**Streptomyces coelicolor SCO6821 – CTP synthase (glutamine hydrolyzing)**

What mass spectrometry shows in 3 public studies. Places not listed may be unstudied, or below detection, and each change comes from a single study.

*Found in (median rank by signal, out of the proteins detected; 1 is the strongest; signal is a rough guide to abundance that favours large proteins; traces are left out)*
- cultured cells: rank 820 of 1800 (1 study)

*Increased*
- Streptomyces coelicolor A3(2) scbA deletion strains grown on solid 79NG medium | atrA overexpression vs empty vector, both in scbA deletion strain, 27 h | 13x (n=3)

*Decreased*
- Streptomyces coelicolor colonies grown on SFM agar | strain 2H1A vs wild type | quantified only in Wild type (n=3)